Title: Bacillus subtilis deoC – Deoxyribose-phosphate aldolase

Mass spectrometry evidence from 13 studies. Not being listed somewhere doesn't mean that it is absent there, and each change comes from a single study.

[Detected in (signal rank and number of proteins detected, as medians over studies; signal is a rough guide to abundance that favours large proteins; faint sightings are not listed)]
• spores and germinating cells: #180 of 1500 (1 study)
• cultured cells: #240 of 1700 (8 studies, middle half 200 to 390)
• pellicle biofilm: #500 of 2500 (1 study)
• spores: #480 of 1500 (2 studies, 420 to 550)

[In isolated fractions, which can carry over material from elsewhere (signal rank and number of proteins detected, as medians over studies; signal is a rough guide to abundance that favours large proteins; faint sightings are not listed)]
• cultured cells, soluble fraction: #150 of 1700 (1 study)

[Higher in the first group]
• subtilin-induced IsaA production (2 h) vs non-induced — crude membrane fraction of Bacillus subtilis 168 carrying pRAG3::isaA grown in LB medium — quantified only in IsaA induced (n=3)
• ymcA deletion vs wild type, late exponential phase — Bacillus subtilis 168 cells grown in LB — 1.7x (n=4)